Sarcoplasmic/endoplasmic reticulum calcium ATPase 3 (ATP2A3), Sus scrofa

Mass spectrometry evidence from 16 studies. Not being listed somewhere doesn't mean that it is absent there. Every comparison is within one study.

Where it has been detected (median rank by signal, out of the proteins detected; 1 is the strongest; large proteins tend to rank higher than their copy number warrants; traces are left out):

biceps femoris muscle — no. 60 of 910 (1 study)
triceps brachii muscle — no. 65 of 950 (1 study)
skeletal muscle (upper arm) — no. 120 of 1600 (1 study)
pancreatic ductal organoids — no. 310 of 8300 (1 study)
skeletal muscle — no. 160 of 1800 (4 studies, 96 to 280)
longissimus dorsi muscle — no. 320 of 5100 (1 study)
skeletal muscle (thigh) — no. 200 of 1700 (1 study)
ileum — no. 480 of 3300 (1 study)
monocyte-derived macrophages — no. 110 of 170 (1 study)
cecum — no. 510 of 3500 (1 study)
stomach pylorus — no. 500 of 3000 (1 study)
monocyte-derived macrophages (Sus scrofa with Suid alphaherpesvirus 1) — no. 130 of 200 (1 study)
monocyte-derived macrophages (Sus scrofa with African swine fever virus) — no. 170 of 270 (1 study)
distal colon — no. 630 of 3200 (1 study)
proximal colon — no. 670 of 3500 (1 study)
blood plasma — no. 550 of 1000 (1 study)
lung — no. 1200 of 4600 (1 study)
stomach fundus — no. 900 of 2400 (1 study)
vocal fold — no. 840 of 1600 (1 study)
jejunum — no. 1400 of 3500 (1 study)
lung — no. 1900 of 6100 (1 study)
lung upper lobe — no. 1600 of 2900 (1 study)
duodenum — no. 1900 of 3500 (1 study)
lung lower lobe — no. 1900 of 3200 (1 study)
endometrium — no. 2500 of 5100 (1 study)
anterior pituitary cells — no. 4000 of 6400 (1 study)
pancreas — no. 4200 of 6900 (1 study)

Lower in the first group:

DMD exon 52 deletion vs wild type, younger than 1 week, in skeletal muscle of domestic pigs: 3.8x (n=4)
DMD exon 52 deletion vs wild type, older than 6 months, in skeletal muscle of domestic pigs: 2.2x (n=2)